== pole2 – DNA polymerase epsilon subunit, Danio rerio ==

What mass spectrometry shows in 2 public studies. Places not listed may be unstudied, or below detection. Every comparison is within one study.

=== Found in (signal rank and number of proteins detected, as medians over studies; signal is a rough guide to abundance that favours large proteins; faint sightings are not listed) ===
- PAC2 cells  #2400 of 6400 (1 study)
- sperm  #3200 of 4700 (1 study)

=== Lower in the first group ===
- day 14 (stationary phase) vs day 8 (exponential phase) — zebrafish PAC2 embryonic cell line cultured cells — 2.7x (n=4)
- day 28 (late stationary phase) vs day 4 (early exponential phase) — zebrafish PAC2 embryonic cell line cultured cells — 4.3x (n=3)
- day 18 (early stationary phase) vs day 7 (mid-exponential phase) — zebrafish PAC2 embryonic cell line cultured cells — 4.6x (n=3)